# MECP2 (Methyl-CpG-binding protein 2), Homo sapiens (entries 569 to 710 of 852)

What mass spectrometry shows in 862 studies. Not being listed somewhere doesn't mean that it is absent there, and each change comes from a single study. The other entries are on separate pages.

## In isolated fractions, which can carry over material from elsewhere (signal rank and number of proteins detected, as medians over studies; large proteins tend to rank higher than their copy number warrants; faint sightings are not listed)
  iPSC-derived cardiac fibroblast matrix, decellularized extracellular matrix [#1200 of 5700 (1 study)]
  Huh7 cells, nucleus [#1200 of 4200 (1 study)]
  angular gyrus, sarkosyl-insoluble fraction [#1600 of 7500 (1 study)]
  hippocampus, lysis buffer extract [#1200 of 4300 (1 study)]
  glioblastoma cells, mitochondria-associated membranes [#1800 of 7500 (1 study)]
  metastatic melanoma tissue, extracellular vesicles [#1600 of 6000 (1 study)]
  engineered vascular tissue, soluble extract [#2300 of 8100 (1 study)]

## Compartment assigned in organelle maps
  nucleus [NCI-H1568 cells, NCI-H1975 cells, NCI-H2009 cells, NCI-H727 cells, U2OS cells, HEK293 cells, SGBS adipocytes, SGBS preadipocytes, iNeurons]
  nucleus, including nucleolus [HCC827 cells, MCF7 cells, NCI-H322 cells, U251 cells]

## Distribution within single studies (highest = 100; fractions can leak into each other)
  BT-549 cells 100, HCC1569 cells 97, HCC1187 cells 86, MCF7 cells 86, down to HCC1937 cells 47
  MDA-MB-468 cells 100, SUM185PE cells 84, BT-549 cells 77, MDA-MB-453 cells 70, down to HCC1599 cells 45
  Kupffer cells 100, hepatocytes 14, hepatic stellate cells 9, liver sinusoidal endothelial cells 6
  U-937 cells 100, SET-2 cells 96, NB4 cells 85, PL-21 cells 78, down to THP-1 cells 16
  ALL-PO cells 100, COG-LL-355h cells 97, TALL-104 cells 95, NALL-1 cells 89, down to 697 cells 33
  TT cells 100, KYSE-270 cells 57, COR-L24 cells 41, SU.86.86 cells 36
  stromal vascular fraction 100, white adipose tissue 58, adipocytes 16
  HEK293T cells 100, RPE1 cells 78, U2OS cells 78, HCT116 cells 52
  SNU-387 cells 100, SNU-182 cells 65, PH5CH hepatocytes 63, HuH-1 cells 42, down to HuH-6 cells 15
  MCF7 cells 100, NCI-H1975 cells 79, K562 cells 75, BLM cells 60, down to SK-MEL-147 cells 32
  SW1990 cells 100, PANC-1 cells 82, MIA PaCa-2 cells 71, Panc 10.05 cells 51, down to HPAC cells 23
  Jurkat cells 100, RKO cells 98, LNCaP cells 93, GAMG cells 83, down to A549 cells 14
  SNU-387 cells 100, SNU-182 cells 64, PH5CH cells 63, PH5CM-LTb1 cells 56, down to Huh-6 cells 15
  OVSAHO cells 100, KURAMOCHI cells 80, SK-OV-3 cells 70, NIH:OVCAR-3 cells 69, down to A2780 cells 19
  fractions of neural stem cells: nucleus 100, whole 6, cytosol 6

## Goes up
  human 1BR3-hTERT immortalized fibroblasts | 6 Gy irradiation (48 h) vs untreated, in PBRM1 knockout cells | 1.4-fold (n=2)
  human A375 melanoma cells | vemurafenib (24 h) vs untreated | 1.6-fold (n=3)
  human ASC/TERT1 adipose-derived mesenchymal stem cells carrying an empty vector | osteogenic induction for 14 days vs growth medium (day 0), mock control cells | 1.9-fold (n=3)
  primary human brain astrocytes cultured from healthy cortical tissue | HIV-1 and SARS-CoV-2 co-infection vs mock | 1.3-fold (n=3)
  human CD4+ T cells infected in vitro with wild-type HIV-1 | tazemetostat vs DMSO, wild-type HIV-1 infection | 1.9-fold (n=6)
  human cerebral organoids derived from stem cells | day 25 vs day 0 of differentiation | 2.1-fold (n=4)
  human cerebral organoids derived from stem cells | day 120 vs day 0 of differentiation | 1.5-fold (n=4)
  10-week cortical organoids differentiated from human induced pluripotent stem cells vs human induced pluripotent stem cells (UCLiOO017-A-1 line) | cortical organoids (IDMA medium) vs undifferentiated iPSCs | 9.4-fold (n=3)
  10-week cortical organoids differentiated from human induced pluripotent stem cells vs human induced pluripotent stem cells (UCLiOO017-A-1 line) | cortical organoids (BrainPhys medium) vs undifferentiated iPSCs | 3.4-fold (n=3)
  cultured human cells | FBL knockdown vs scrambled control, 48 h | 1.5-fold (n=3)
  cultured human cells | FBL knockdown vs scrambled control, 96 h | 1.6-fold (n=3)
  normal human dermal fibroblasts cultured in vitro | conversion into adipocyte-like cells vs non-converted fibroblasts | 5.5-fold (n=6)
  human neural stem cells differentiated in culture for 14 days vs human neural stem cells in culture | 14 days of differentiation (PBS) vs undifferentiated | 2.3-fold (n=3)
  human neocortex-derived neuroepithelial stem cell cultures | 30 days of differentiation vs undifferentiated stem cells | 7-fold (n=3)
  human neocortex-derived neuroepithelial stem cell cultures | 90 days of differentiation vs undifferentiated stem cells | 6.2-fold (n=3)
  human neocortex-derived neuroepithelial stem cell cultures | 120 days of differentiation vs undifferentiated stem cells | 9.2-fold (n=2)
  embryoid bodies differentiated from human hi12 iPSCs vs human hi12 induced pluripotent stem cells | embryoid bodies vs iPSCs | 1.5-fold (n=3)
  embryoid bodies differentiated from human H9 embryonic stem cells vs human H9 embryonic stem cells | embryoid body differentiation vs undifferentiated stem cells | 1.5-fold (n=3)
  embryoid bodies differentiated from human HS980 embryonic stem cells vs human HS980 embryonic stem cells | embryoid body differentiation vs undifferentiated stem cells | 1.3-fold (n=3)
  FACS-sorted erythroid cells from in vitro differentiation of human CD34+ hematopoietic stem and progenitor cells | orthochromatic stage vs polychromatophilic stage | 1.6-fold (n=4)
  esophageal biopsies from humans | Barrett's esophagus vs normal esophagus | 3.3-fold (n=5)
  frontal cortex tissue homogenates from human donors | cerebral amyloid angiopathy vs non-demented controls (Braak 0-3) | 2-fold (n=5)
  human gingival fibroblasts cultured in vitro | HSV-1 infection 72 h vs 0 h | 1.5-fold (n=3)
  human GSC456 glioblastoma stem cells | YRDC knockdown vs control knockdown, both in high threonine medium | 1.5-fold (n=4)
  human HCT116 cells | indisulam (24 h) vs DMSO | 1.7-fold (n=6)
  human HCT116 colorectal cancer cells | CSC-enriched spheroids in serum-free 3D culture vs adherent parental cells in serum-containing medium | quantified only in CSC spheroids (n=3)
  human HEK293 cells | MRPS27 knockout vs wild type | 4.1-fold (n=4)
  human HEK293 cells | MRPS31 knockout vs wild type | 3.4-fold (n=4)
  human HEK293 cells | COX6B1 knockout vs wild type | 1.6-fold (n=3)
  human HEK293 wild-type cells | hypoxia (1% O2, 1 week) vs normoxia (21% O2) | 1.8-fold (n=3)
  human HEK293T cells | chronic heat stress 39 °C for 1 day vs 37 °C, wild type | 1.6-fold (n=3)
  human HEK293T cells | chronic heat stress 39 °C for 1 day vs 37 °C, Hsp90α knockout | 1.7-fold (n=3)
  human HEK293T cells | cPDS vs untreated | 1.6-fold (n=5)
  human HEK293T cells | DMAC1 knockout vs wild type | 1.7-fold (n=3)
  human HMC3 microglial cells | narciclasine (24 h) vs DMSO | 1.6-fold (n=3)
  human HT29 colorectal cancer cells | PHD2 and GSTP1 double knockout vs control | 1.8-fold (n=3)
  human HT-29 colorectal adenocarcinoma cells | 50 µM mitragynine (24 h) vs DMSO vehicle | 1.8-fold (n=5)
  human hTERT RPE-1 retinal pigment epithelial cells | ionizing radiation-induced senescence vs proliferating cells | 1.8-fold (n=4)
  human imBMEP-A immortalized bone marrow erythroid progenitor cells | day 7 vs day 0 of differentiation | quantified only in Day 7 (n=8)
  NP-40-insoluble fraction of human IMR90 lung fibroblasts | replicative senescent vs proliferative | 1.5-fold (n=4)
  proliferative early-passage human IMR90 lung fibroblasts | Inflachromene (5 days) vs untreated | 1.6-fold (n=3)
  proliferative early-passage human IMR90 lung fibroblasts | DMAG-17 (3 days) vs untreated | 1.6-fold (n=3)
  proliferative early-passage human IMR90 lung fibroblasts | serum starvation (0.01% FBS, 1 day) vs complete medium | 1.6-fold (n=3)
  human hiPSC-derived Ngn2-induced neurons vs human hiPSCs | Ngn2-induced neurons (18 days) vs hiPSCs | 14-fold (n=2)
  H9 human embryonic stem cells differentiating into induced neurons by NGN2 induction | day 4 vs day 0 of neuronal differentiation | 1.3-fold (n=2)
  H9 human embryonic stem cells differentiating into induced neurons by NGN2 induction | day 6 vs day 0 of neuronal differentiation | 1.6-fold (n=2)
  H9 human embryonic stem cells differentiating into induced neurons by NGN2 induction | day 8 vs day 0 of neuronal differentiation | 2.8-fold (n=2)
  H9 human embryonic stem cells differentiating into induced neurons by NGN2 induction | day 10 vs day 0 of neuronal differentiation | 3.4-fold (n=2)
  H9 human embryonic stem cells differentiating into induced neurons by NGN2 induction | day 12 vs day 0 of neuronal differentiation | 3.9-fold (n=2)
  human iPSC-derived cells carrying doxycycline-inducible NGN2, cultured feeder-free | day 7 of neuronal induction vs undifferentiated iPSCs | 4.4-fold (n=3)
  human iPSC-derived cells carrying doxycycline-inducible NGN2, cultured feeder-free | day 14 of neuronal induction vs undifferentiated iPSCs | 4-fold (n=3)
  human iPSC-derived cardiomyocytes | day 60 vs day 5 of maturation, wild type | 3.2-fold (n=3)
  human iPSC-derived cardiomyocytes | day 60 vs day 5 of maturation, cTnC D65A mutant | 9.4-fold (n=3)
  human induced pluripotent stem cells differentiated into keratinocytes in culture | day 17 of differentiation vs day 0 | 2.5-fold (n=5)
  human KOLF2.1J iPSCs differentiated into neurons in culture | day 3 of neuronal differentiation vs undifferentiated iPSCs | 2.2-fold (n=5)
  human KOLF2.1J iPSCs differentiated into neurons in culture | day 7 of neuronal differentiation vs undifferentiated iPSCs | 5.4-fold (n=5)
  human KOLF2.1J iPSCs differentiated into neurons in culture | day 10 of neuronal differentiation vs undifferentiated iPSCs | 5.3-fold (n=5)
  human KOLF2.1J iPSCs differentiated into neurons in culture | day 14 of neuronal differentiation vs undifferentiated iPSCs | 5-fold (n=5); this study has 2 more such comparisons
  human NGN3-inducible iPSC-derived neurons (NGN3m line) differentiated in culture | day 3 vs day 0 of doxycycline-induced NGN3 differentiation | 2.1-fold (n=3)
  human NGN3-inducible iPSC-derived neurons (NGN3m line) differentiated in culture | day 5 vs day 0 of doxycycline-induced NGN3 differentiation | 5.9-fold (n=3)
  human NGN3-inducible iPSC-derived neurons (NGN3m line) differentiated in culture | day 5 vs day 3 of doxycycline-induced NGN3 differentiation | 2.6-fold (n=3)
  human Ff-I01 iPSCs differentiated into hepatocyte-like cells in 2D culture | day 4 of differentiation vs day 0 iPSCs | 1.9-fold (n=2)
  human Ff-I01 iPSCs differentiated into hepatocyte-like cells in 2D culture | day 7 of differentiation vs day 0 iPSCs | 4.1-fold (n=3)
  human Ff-I01 iPSCs differentiated into hepatocyte-like cells in 2D culture | day 9 of differentiation vs day 0 iPSCs | 4.2-fold (n=3)
  human Ff-I01 iPSCs differentiated into hepatocyte-like cells in 2D culture | day 11 of differentiation vs day 0 iPSCs | 5.3-fold (n=3); this study has 3 more such comparisons
  human K562 cells with SNORD127 gene inactivated | PMA vs untreated, in SNORD127-inactivated cells | 2-fold (n=3)
  human K562 cells with SNORD98 gene inactivated | PMA vs untreated, in SNORD98-inactivated cells | 2.9-fold (n=4)
  human K562 cells with SNORD91A gene inactivated | PMA vs untreated, in SNORD91A-inactivated cells | 2.9-fold (n=4)
  human K562 cells stably transduced with a lentiviral vector | LIN28A overexpression vs empty vector | 1.3-fold (n=3)
  immortalized human KM155C25 skeletal muscle satellite cells | differentiation day 1 (24 h) vs proliferating myoblasts (day -1) | 1.7-fold (n=3)
  immortalized human KM155C25 skeletal muscle satellite cells | differentiation day 2 (48 h) vs proliferating myoblasts (day -1) | 1.7-fold (n=3)
  immortalized human KM155C25 skeletal muscle satellite cells | differentiation day 3 (72 h) vs proliferating myoblasts (day -1) | 1.9-fold (n=3)
  immortalized human KM155C25 skeletal muscle satellite cells | differentiation day 4 (96 h) vs proliferating myoblasts (day -1) | 2-fold (n=3)
  human LM3 hepatocellular carcinoma cells | MALAT1 knockdown vs negative control | 2.1-fold (n=3)
  human LNCaP cells | compound T (48 h) vs DMSO | 1.7-fold (n=3)
  human MCF10A cells | TGF-β1 (10 days) vs untreated | 1.3-fold (n=2)
  human MCF-7 breast cancer cells FACS-sorted from 3D spheroids | co-culture with neural progenitor cells vs spheroids alone | 2-fold (n=4)
  human MCF7 breast cancer cells | STARD7 shRNA knockdown vs control shRNA | 2-fold (n=3)
  human MCF7 breast cancer cells | long-term estrogen-deprived (LTED) vs parental, both serum-starved and unstimulated | 3.1-fold (n=3)
  human MCF7 breast cancer cells | tamoxifen-resistant (TAMR) vs parental, both serum-starved and unstimulated | 3.7-fold (n=3)
  human MCF7 breast cancer cells | long-term estrogen-deprived (LTED) cells in their own estrogen-free medium vs parental cells in normal medium | 3.5-fold (n=3)
  human MCF7 breast cancer cells | tamoxifen-resistant (TAMR) cells with 4-hydroxytamoxifen vs parental cells in normal medium | 2.9-fold (n=3)
  human MCF7 breast cancer cells | long-term estrogen deprivation vs parental regular medium | 3.8-fold (n=3)
  human MDA-MB-231 triple-negative breast cancer cells | radioresistant vs parental (radiosensitive) | 1.6-fold (n=3)
  human MM.1S multiple myeloma cells | palbociclib (24 h) vs DMSO | 1.3-fold (n=2)
  human MM.1S multiple myeloma cells | YKL-06-102 (24 h) vs DMSO | 1.4-fold (n=2)
  human MM.1S multiple myeloma cells | E14 (1 µM, 18 h) vs DMSO | 2.3-fold (n=4)
  human MOLM-14 acute myeloid leukemia cells | 100 nM crenolanib vs DMSO control | 1.3-fold (n=3)
  human MOLM-14 acute myeloid leukemia cells | crenolanib plus HPI-1 combination vs DMSO control | 1.3-fold (n=3)
  primary human myotubes differentiated in culture from skeletal muscle myoblasts in serum-free medium | day 10 vs day 1 of differentiation, without IGF1 | 1.7-fold (n=4)
  hSYN1::dTomato-positive cells FACS-sorted from telencephalic organoids grown from human H9 dual reporter stem cells | day 120 vs day 40 in hSYN1::dTomato+ neurons | 1.5-fold (n=3)
  human OMM2.5 uveal melanoma cells expressing Cas9 with a doxycycline-inducible CDS2 sgRNA | doxycycline-induced CDS2 knockout vs DMSO vehicle | 1.3-fold (n=3)
  human PaTu-8902 pancreatic cancer cells | 500 nM brequinar (7 days) vs DMSO | 1.6-fold (n=3)
  human PaTu-8902 pancreatic cancer cells | 5 uM brequinar (7 days) vs DMSO | 1.9-fold (n=3)
  human ReNcell neural stem cells differentiated into neurons | day 3 vs day 0 of neuronal induction, 2D culture | 2-fold (n=2)
  human ReNcell neural stem cells differentiated into neurons | day 8 vs day 0 of neuronal induction, 2D culture | 3-fold (n=2)
  human ReNcell neural stem cells differentiated into neurons | day 18 vs day 0 of neuronal induction, 2D culture | 2.2-fold (n=2)
  human ReNcell neural stem cells differentiated into neurons | day 3 vs day 0 of neuronal induction, 3D culture | 1.5-fold (n=2)
  human ReNcell neural stem cells differentiated into neurons | day 8 vs day 0 of neuronal induction, 3D culture | 1.6-fold (n=2)
  human RPE1 cells arrested in G1 with palbociclib | palbociclib 6 days vs 2 days | 1.4-fold (n=3)
  human SH-SY5Y neuroblastoma cells | retinoic acid (7 days) vs vehicle | quantified only in RA 7 d (n=3)
  human SH-SY5Y neuroblastoma cells | differentiated vs undifferentiated, wild type | 2.4-fold (n=3)
  human SH-SY5Y neuroblastoma cells | differentiation for 10 days vs undifferentiated, wild type | 1.7-fold (n=3)
  human pluripotent stem cells differentiating into cerebral organoids | 8 days vs 0 min of differentiation | 1.5-fold (n=4)
  human SUM159 breast cancer cells | MZ1-resistant vs parental | 3.3-fold (n=4)
  human SW620 colorectal adenocarcinoma cells | Pladienolide B (1.5 nM, 48 h) vs untreated | 1.5-fold (n=3)
  formalin-fixed paraffin-embedded testis biopsies from men with azoospermia | Sertoli cell only syndrome vs obstructive azoospermia with normal spermatogenesis | 2.1-fold (n=9)
  PMA-differentiated human THP-1 macrophages vs human THP-1 cells | PMA-differentiated M0 macrophages vs undifferentiated THP-1 monocytes | 4.2-fold (n=3)
  human U1 promonocytic cells latently infected with HIV-1 | DON vs untreated | 1.4-fold (n=3)
  human U1 promonocytic cells latently infected with HIV-1 | DON plus prostratin vs untreated | 1.5-fold (n=3)
  human U251 glioblastoma cells under continuous temozolomide treatment | temozolomide for 6 days vs untreated | 1.6-fold (n=5)
  human U251 glioblastoma cells under continuous temozolomide treatment | temozolomide for 10 days vs untreated | 1.6-fold (n=5)
  human U251 glioblastoma cells under continuous temozolomide treatment | temozolomide for 13 days vs untreated | 1.6-fold (n=5)
  human U937 promonocytic cells | DON vs untreated | 1.3-fold (n=3)
  human U937 promonocytic cells | DON plus prostratin vs untreated | 1.3-fold (n=3)
  human WaGa Merkel cell carcinoma cells | TA shRNA knockdown vs no knockdown, both with doxycycline for 9 days | 2.2-fold (n=3)
  human WaGa Merkel cell carcinoma cells | TA shRNA knockdown vs wild type (10 days) | 1.7-fold (n=3)
  human WI-38 fibroblast cells | aging vs control | 1.9-fold